**Proteome of untransfected Giardia lamblia WBC6 trophozoites (1 to 473 of 1419)**

Giardia lamblia is an anaerobic, early-diverging intestinal parasite that causes diarrhoea in humans and other mammals, and WBC6 is the cloned strain used in most laboratory work. Untransfected trophozoites, the motile form that colonizes the small intestine, were grown in axenic culture, washed, lysed in urea and analysed by shotgun proteomics.

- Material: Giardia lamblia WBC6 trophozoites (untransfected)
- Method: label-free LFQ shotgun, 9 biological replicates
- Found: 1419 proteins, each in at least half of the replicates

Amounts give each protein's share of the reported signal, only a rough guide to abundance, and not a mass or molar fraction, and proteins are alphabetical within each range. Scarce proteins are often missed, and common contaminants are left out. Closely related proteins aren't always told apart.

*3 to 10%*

- GL50803_10311,
- GL50803_112312,
- GL50803_136021,

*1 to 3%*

| gene | name |
| --- | --- |
| fba | Fructose-bisphosphate aldolase |
| GL50803_11118, |  |
| GL50803_112079, |  |
| GL50803_112103, |  |
| GL50803_114609, |  |
| GL50803_11654, |  |
| GL50803_137716, |  |
| GL50803_14521, |  |
| GL50803_15409, |  |
| GL50803_16453, |  |
| GL50803_17063, |  |
| GL50803_17230, |  |
| GL50803_21942, |  |
| GL50803_33769, |  |
| GL50803_4812, |  |
| GL50803_6687, |  |
| GL50803_93358, |  |
| GL50803_9909, |  |

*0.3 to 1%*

| symbol | description |
| --- | --- |
| GL50803_006430 | 14-3-3 protein |
| GL50803_10255, |  |
| GL50803_10358, |  |
| GL50803_113677, |  |
| GL50803_114787, |  |
| GL50803_12102, |  |
| GL50803_13561, |  |
| GL50803_13608, |  |
| GL50803_137613, |  |
| GL50803_13864, |  |
| GL50803_14285, |  |
| GL50803_14373, |  |
| GL50803_14859, |  |
| GL50803_15411, |  |
| GL50803_15832, |  |
| GL50803_16125, |  |
| GL50803_16867, |  |
| GL50803_17060, |  |
| GL50803_17090, |  |
| GL50803_17121, |  |
| GL50803_17153, |  |
| GL50803_17327, |  |
| GL50803_17547, |  |
| GL50803_17570, |  |
| GL50803_21628, |  |
| GL50803_27925, |  |
| GL50803_3331, |  |
| GL50803_3593, |  |
| GL50803_41212, |  |
| GL50803_5810, |  |
| GL50803_86511, |  |
| GL50803_88765, |  |
| GL50803_9030, |  |
| GL50803_90872, |  |
| GL50803_9704, |  |
| GL50803_9779, |  |
| GL50803_98054, |  |
| GL50803_9861, |  |

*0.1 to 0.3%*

| symbol | protein name |
| --- | --- |
| GL50803_0015106 | Importin beta |
| GL50803_0016343 | Median body protein |
| GL50803_10091, |  |
| GL50803_101074, |  |
| GL50803_101278, |  |
| GL50803_10167, |  |
| GL50803_102108, |  |
| GL50803_103713, |  |
| GL50803_104250, |  |
| GL50803_10428, |  |
| GL50803_10429, |  |
| GL50803_10521, |  |
| GL50803_10623, |  |
| GL50803_10885, |  |
| GL50803_10919, |  |
| GL50803_11247, |  |
| GL50803_11301, |  |
| GL50803_11354, |  |
| GL50803_113553, |  |
| GL50803_11359, |  |
| GL50803_11390, |  |
| GL50803_115479, |  |
| GL50803_11683, |  |
| GL50803_121046, |  |
| GL50803_12108, |  |
| GL50803_12139, |  |
| GL50803_12150, |  |
| GL50803_12216, |  |
| GL50803_12981, |  |
| GL50803_1345, |  |
| GL50803_13475, |  |
| GL50803_135003, |  |
| GL50803_13584, |  |
| GL50803_13747, |  |
| GL50803_14329, |  |
| GL50803_14551, |  |
| GL50803_14614, |  |
| GL50803_14620, |  |
| GL50803_14622 | 60S ribosomal protein L13 |
| GL50803_14827, |  |
| GL50803_14938, |  |
| GL50803_14993 | Pyrophosphate--fructose 6-phosphate 1-phosphotransferase |
| GL50803_15427, |  |
| GL50803_15520, |  |
| GL50803_15551, |  |
| GL50803_15591, |  |
| GL50803_15869, |  |
| GL50803_16086, |  |
| GL50803_16265 | Small ribosomal subunit protein eS1 |
| GL50803_16310, |  |
| GL50803_16387 | 60S ribosomal protein L18a |
| GL50803_16525, |  |
| GL50803_16588, |  |
| GL50803_16653, |  |
| GL50803_16667, |  |
| GL50803_16745, |  |
| GL50803_16824, |  |
| GL50803_17054, |  |
| GL50803_17055, |  |
| GL50803_17056, |  |
| GL50803_17143, |  |
| GL50803_17163, |  |
| GL50803_17244, |  |
| GL50803_17249, |  |
| GL50803_17254, |  |
| GL50803_17395, |  |
| GL50803_17551, |  |
| GL50803_17568, |  |
| GL50803_19436, |  |
| GL50803_21423, |  |
| GL50803_27310, |  |
| GL50803_28477, |  |
| GL50803_29487, |  |
| GL50803_3206, |  |
| GL50803_4239, |  |
| GL50803_4410, |  |
| GL50803_4547, |  |
| GL50803_5845, |  |
| GL50803_5883, |  |
| GL50803_5942, |  |
| GL50803_6135, |  |
| GL50803_6184, |  |
| GL50803_6226, |  |
| GL50803_6242, |  |
| GL50803_6289, |  |
| GL50803_6330, |  |
| GL50803_7031, |  |
| GL50803_7195, |  |
| GL50803_7244, |  |
| GL50803_7260, |  |
| GL50803_7439, |  |
| GL50803_7532, |  |
| GL50803_7796, |  |
| GL50803_7878, |  |
| GL50803_7999, |  |
| GL50803_8064, |  |
| GL50803_8118, |  |
| GL50803_8407, |  |
| GL50803_8462, |  |
| GL50803_8528, |  |
| GL50803_86676, |  |
| GL50803_8822, |  |
| GL50803_8826, |  |
| GL50803_91056, |  |
| GL50803_9115, |  |
| GL50803_9183, |  |
| GL50803_9355, |  |
| GL50803_9413, |  |
| GL50803_94463, |  |
| GL50803_9515, |  |
| GL50803_9719, |  |
| GL50803_98056, |  |
| GL50803_9827, |  |
| GL50803_9848, |  |

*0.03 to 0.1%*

| symbol | protein |
| --- | --- |
| GL50803_0016322 | Neurogenic locus notch homolog protein |
| GL50803_100864, |  |
| GL50803_101501, |  |
| GL50803_101534, |  |
| GL50803_101906, |  |
| GL50803_102101, |  |
| GL50803_10231, |  |
| GL50803_102813, |  |
| GL50803_103059, |  |
| GL50803_10330, |  |
| GL50803_10367, |  |
| GL50803_103709, |  |
| GL50803_104173, |  |
| GL50803_10450, |  |
| GL50803_104685, |  |
| GL50803_10524, |  |
| GL50803_10570, |  |
| GL50803_10661, |  |
| GL50803_10698, |  |
| GL50803_10808, |  |
| GL50803_10822, |  |
| GL50803_10829, |  |
| GL50803_10870, |  |
| GL50803_11164, |  |
| GL50803_112076, |  |
| GL50803_112681, |  |
| GL50803_113622, |  |
| GL50803_11380, |  |
| GL50803_113892, |  |
| GL50803_11397, |  |
| GL50803_114671, |  |
| GL50803_114776, |  |
| GL50803_11950, |  |
| GL50803_11992, |  |
| GL50803_12091, |  |
| GL50803_13268, |  |
| GL50803_13272, |  |
| GL50803_13350, |  |
| GL50803_13500, |  |
| GL50803_135231, |  |
| GL50803_137618, |  |
| GL50803_137753, |  |
| GL50803_13998, |  |
| GL50803_14019, |  |
| GL50803_14049, |  |
| GL50803_14091, |  |
| GL50803_14171, |  |
| GL50803_14254, |  |
| GL50803_14321, |  |
| GL50803_14375, |  |
| GL50803_14568, |  |
| GL50803_14660, |  |
| GL50803_14670, |  |
| GL50803_14679, |  |
| GL50803_14699, |  |
| GL50803_14742, |  |
| GL50803_15046, |  |
| GL50803_15048, |  |
| GL50803_15097, |  |
| GL50803_15127, |  |
| GL50803_15214, |  |
| GL50803_15218, |  |
| GL50803_15228, |  |
| GL50803_15247, |  |
| GL50803_15260, |  |
| GL50803_15297, |  |
| GL50803_15317, |  |
| GL50803_15383, |  |
| GL50803_15410, |  |
| GL50803_15499, |  |
| GL50803_15567, |  |
| GL50803_15918, |  |
| GL50803_15953, |  |
| GL50803_15983, |  |
| GL50803_16044 | Large ribosomal subunit protein eL22 |
| GL50803_16114, |  |
| GL50803_16124, |  |
| GL50803_16202, |  |
| GL50803_16235, |  |
| GL50803_16363, |  |
| GL50803_16376, |  |
| GL50803_16412, |  |
| GL50803_16424, |  |
| GL50803_16431, |  |
| GL50803_16504, |  |
| GL50803_16532, |  |
| GL50803_16549, |  |
| GL50803_16648, |  |
| GL50803_16652, |  |
| GL50803_16717, |  |
| GL50803_16766, |  |
| GL50803_16802, |  |
| GL50803_16804, |  |
| GL50803_16833, |  |
| GL50803_16844, |  |
| GL50803_16935, |  |
| GL50803_1695, |  |
| GL50803_16969, |  |
| GL50803_17046, |  |
| GL50803_17053, |  |
| GL50803_17150, |  |
| GL50803_17195, |  |
| GL50803_17231, |  |
| GL50803_17255, |  |
| GL50803_17265, |  |
| GL50803_17304, |  |
| GL50803_17332, |  |
| GL50803_17337, |  |
| GL50803_17364, |  |
| GL50803_17400, |  |
| GL50803_17411, |  |
| GL50803_17482, |  |
| GL50803_17563, |  |
| GL50803_17585, |  |
| GL50803_19003, |  |
| GL50803_2101, |  |
| GL50803_2107, |  |
| GL50803_21444, |  |
| GL50803_21505, |  |
| GL50803_21943, |  |
| GL50803_22165, |  |
| GL50803_22543, |  |
| GL50803_22677, |  |
| GL50803_22850, |  |
| GL50803_22855, |  |
| GL50803_23004, |  |
| GL50803_23017, |  |
| GL50803_23833, |  |
| GL50803_24321, |  |
| GL50803_24537, |  |
| GL50803_24842, |  |
| GL50803_24880, |  |
| GL50803_27521, |  |
| GL50803_3042, |  |
| GL50803_32658, |  |
| GL50803_32778, |  |
| GL50803_33862, |  |
| GL50803_36069, |  |
| GL50803_3643, |  |
| GL50803_3822, |  |
| GL50803_3861, |  |
| GL50803_3910, |  |
| GL50803_40817, |  |
| GL50803_41512, |  |
| GL50803_4197, |  |
| GL50803_4652, |  |
| GL50803_480, |  |
| GL50803_4852, |  |
| GL50803_4883, |  |
| GL50803_5010, |  |
| GL50803_5188, |  |
| GL50803_5333, |  |
| GL50803_5346, |  |
| GL50803_5375, |  |
| GL50803_5517, |  |
| GL50803_5593, |  |
| GL50803_5643, |  |
| GL50803_5649, |  |
| GL50803_5795, |  |
| GL50803_5800, |  |
| GL50803_5947, |  |
| GL50803_6022, |  |
| GL50803_6133 | Ribosomal protein L35 |
| GL50803_6171, |  |
| GL50803_6283, |  |
| GL50803_6464, |  |
| GL50803_6563, |  |
| GL50803_6633, |  |
| GL50803_6724, |  |
| GL50803_6752, |  |
| GL50803_7082, |  |
| GL50803_7110, |  |
| GL50803_7204, |  |
| GL50803_7268, |  |
| GL50803_7287, |  |
| GL50803_7444, |  |
| GL50803_7569, |  |
| GL50803_7588, |  |
| GL50803_7766 | Small ribosomal subunit protein uS2 |
| GL50803_7789, |  |
| GL50803_7843, |  |
| GL50803_7870, |  |
| GL50803_7962, |  |
| GL50803_8001, |  |
| GL50803_8217, |  |
| GL50803_8227, |  |
| GL50803_8394, |  |
| GL50803_8496, |  |
| GL50803_8621, |  |
| GL50803_8692, |  |
| GL50803_8726, |  |
| GL50803_87446, |  |
| GL50803_8805, |  |
| GL50803_8855, |  |
| GL50803_88960, |  |
| GL50803_8917, |  |
| GL50803_9062, |  |
| GL50803_9088, |  |
| GL50803_9117, |  |
| GL50803_91919, |  |
| GL50803_9348, |  |
| GL50803_93938, |  |
| GL50803_94117, |  |
| GL50803_9508, |  |
| GL50803_95162, |  |
| GL50803_95192, |  |
| GL50803_95593, |  |
| GL50803_96670, |  |
| GL50803_9720, |  |
| GL50803_97219, |  |
| GL50803_9780, |  |
| GL50803_9808, |  |
| GL50803_9810, |  |

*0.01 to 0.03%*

| gene name | protein |
| --- | --- |
| GL50803_10016, |  |
| GL50803_10196, |  |
| GL50803_103454, |  |
| GL50803_103855, |  |
| GL50803_10780 | Ribosomal protein S27 |
| GL50803_10882, |  |
| GL50803_11165, |  |
| GL50803_11186, |  |
| GL50803_112846, |  |
| GL50803_114119, |  |
| GL50803_11434, |  |
| GL50803_114777, |  |
| GL50803_11486, |  |
| GL50803_11495, |  |
| GL50803_115159, |  |
| GL50803_12885, |  |
| GL50803_13467, |  |
| GL50803_13603, |  |
| GL50803_13766, |  |
| GL50803_137703, |  |
| GL50803_14213, |  |
| GL50803_14311, |  |
| GL50803_14497, |  |
| GL50803_14921, |  |
| GL50803_14961, |  |
| GL50803_15215, |  |
| GL50803_15250, |  |
| GL50803_15251, |  |
| GL50803_15252, |  |
| GL50803_15397, |  |
| GL50803_15398, |  |
| GL50803_16263, |  |
| GL50803_16353, |  |
| GL50803_16368, |  |
| GL50803_1649, |  |
| GL50803_16720, |  |
| GL50803_16967, |  |
| GL50803_17097, |  |
| GL50803_17224, |  |
| GL50803_17432, |  |
| GL50803_17460, |  |
| GL50803_17468, |  |
| GL50803_17625, |  |
| GL50803_1875, |  |
| GL50803_2098, |  |
| GL50803_21118, |  |
| GL50803_22808, |  |
| GL50803_23888, |  |
| GL50803_24425, |  |
| GL50803_2452, |  |
| GL50803_25238, |  |
| GL50803_2562, |  |
| GL50803_28234, |  |
| GL50803_2834, |  |
| GL50803_29307, |  |
| GL50803_29327, |  |
| GL50803_29490, |  |
| GL50803_2980, |  |
| GL50803_3470, |  |
| GL50803_3538, |  |
| GL50803_39483 | Ribosomal protein S29A |
| GL50803_4079, |  |
| GL50803_4156, |  |
| GL50803_4349, |  |
| GL50803_4357, |  |
| GL50803_4606, |  |
| GL50803_5258, |  |
| GL50803_5604, |  |
| GL50803_6917, |  |
| GL50803_7662, |  |
| GL50803_8044, |  |
| GL50803_8174, |  |
| GL50803_8235, |  |
| GL50803_8445, |  |
| GL50803_86600, |  |
| GL50803_86681, |  |
| GL50803_8978, |  |
| GL50803_9011, |  |
| GL50803_92498, |  |
| GL50803_92760, |  |
| GL50803_93294, |  |
| GL50803_9349, |  |
| GL50803_9558, |  |
| GL50803_9573, |  |
| GL50803_9620, |  |
| kin-13 | Kinesin-like protein KIN-13 |
| plk | Serine/threonine-protein kinase PLK |

Most entries are identified only by their GiardiaDB locus tag, so their functions have to be looked up. Among the named proteins near the top are the glycolytic enzyme fructose-bisphosphate aldolase and a 14-3-3 protein, consistent with a whole-cell lysate. Values are each protein's share of the total measured protein intensity, not absolute amounts. The nine replicates are three biological cultures, each injected three times, so they represent three independent samples.